== SEC11A (Signal peptidase complex catalytic subunit SEC11A) in Bos taurus ==

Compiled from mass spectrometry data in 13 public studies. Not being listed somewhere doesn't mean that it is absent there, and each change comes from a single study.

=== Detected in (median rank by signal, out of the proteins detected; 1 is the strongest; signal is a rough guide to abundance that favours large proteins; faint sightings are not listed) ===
* myoblasts | no. 360 of 4800 (1 study)
* soft palate epithelial cells (Bos taurus with Foot-and-mouth disease virus) | no. 560 of 2400 (1 study)
* peripheral blood lymphocytes | no. 550 of 1900 (1 study)
* cumulus cells | no. 700 of 2100 (1 study)
* blastocyst | no. 1100 of 2300 (1 study)
* sperm | no. 1000 of 2100 (2 studies, 880 to 1100)
* MDBK cells (Bos taurus with Caprine alphaherpesvirus 1) | no. 1500 of 3100 (1 study)
* MDBK cells | no. 1700 of 3100 (1 study)
* rumen epithelium | no. 1900 of 3000 (1 study)
* granulosa cells | no. 2200 of 4100 (1 study)
* kidney | no. 2500 of 5200 (1 study)
* anterior pituitary | no. 2300 of 3800 (1 study)
* testis | no. 2900 of 4400 (1 study)